## Inner membrane protein YlaC (ylaC), Escherichia coli

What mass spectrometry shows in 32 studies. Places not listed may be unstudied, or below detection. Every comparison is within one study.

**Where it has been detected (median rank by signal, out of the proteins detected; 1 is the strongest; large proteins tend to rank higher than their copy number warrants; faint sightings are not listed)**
• cultured cells (Escherichia coli with Piromyces finnis): no. 800 of 1600 (1 study)
• cultured cells: no. 910 of 2000 (19 studies, middle half 670 to 1200)
• cultured cells (Escherichia coli with Escherichia phage hildybeyeler): no. 1200 of 2400 (1 study)
• biofilm: no. 1300 of 2100 (2 studies, 1100 to 1500)
• cultured cells (Escherichia coli with Escherichia virus T7): no. 1900 of 2700 (1 study)

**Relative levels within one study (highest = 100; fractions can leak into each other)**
• fractions of cultured cells: membrane vesicles, gradient fraction 4 100, membrane vesicles, gradient fraction 3 84, membrane vesicles, gradient fraction 5 79, membrane vesicles, gradient fraction 2 65, down to membrane vesicles 27
• fractions of cultured cells: Tris/Triton X-100-soluble fraction 100, Tris/SDS-soluble fraction 32

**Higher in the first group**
• L31 deletion vs wild type — Escherichia coli K-12 MG1655 cells — 1.7× (n=3)
• aerobic vs anaerobic growth, wild type — Escherichia coli K-12 MG1655 cells grown in MOPS glucose minimal medium — 11× (n=3)
• exponential phase vs lag phase — Escherichia coli K-12 DH5α cells grown in M9LB medium — 1.8× (n=3)
• glucose plus casamino acids vs glucose only, wild type — Escherichia coli BW25113 cells grown in M9 minimal medium — 1.5× (n=3)
• glucose plus casamino acids vs glucose only, strain LY177 — Escherichia coli cells grown in M9 minimal medium — 1.9× (n=3)

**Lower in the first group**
• editing-deficient IleRS vs wild-type IleRS, both with clpB deletion and valine added — Escherichia coli K-12 cells — quantified only in wt Val (n=4)
• editing-deficient IleRS vs wild-type IleRS, both with clpB deletion and norvaline added — Escherichia coli K-12 cells — 2.3× (n=4)
• valine added vs no addition, editing-deficient IleRS with clpB deletion — Escherichia coli K-12 cells — quantified only in ed dclpB blank (n=4)
• norvaline added vs no addition, editing-deficient IleRS with clpB deletion — Escherichia coli K-12 cells — 1.8× (n=4); this study has 2 more such comparisons
• periplasmic hGH production (PhoA signal peptide) vs empty vector — Escherichia coli W3110 Δrha cells carrying a rhamnose-inducible expression vector, grown in LB — 2.2× (n=3)
• rpoB H526Y mutant vs wild type — Escherichia coli MG1655 cultures grown to mid-log phase — 1.8× (n=3)
• early stationary phase vs exponential phase — Escherichia coli K-12 DH5α cells grown in M9LB medium — 6.3× (n=3)
• nitroxoline-resistant mutant M1 vs wild type — Escherichia coli ATCC 25922 grown to early stationary phase in Mueller-Hinton broth — 2.3× (n=4)
• stationary phase (22 h) vs exponential phase (3 h) — Escherichia coli BLR(DE3) cells grown in Luria Bertani broth — 5× (n=5)
• 0.5 mM IPTG vs no IPTG, phaB plasmid — engineered E. coli strain MX203 cultures — quantified only in phaB uninduced (n=3)

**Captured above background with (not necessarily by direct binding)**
• SecY-SPA pull-down vs control pull-down — anti-FLAG pull-downs of peptidisc-reconstituted membrane proteome from Escherichia coli K-12 cells — quantified only in SecY bait (n=3)

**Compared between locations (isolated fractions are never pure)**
• Tris/Triton X-100-soluble fraction vs Tris-soluble fraction — Escherichia coli K-12 MG1655 cells grown in LB to early stationary phase — quantified only in Triton-soluble (n=3)
• Tris/SDS-soluble fraction vs Tris-soluble fraction — Escherichia coli K-12 MG1655 cells grown in LB to early stationary phase — quantified only in SDS-soluble (n=3)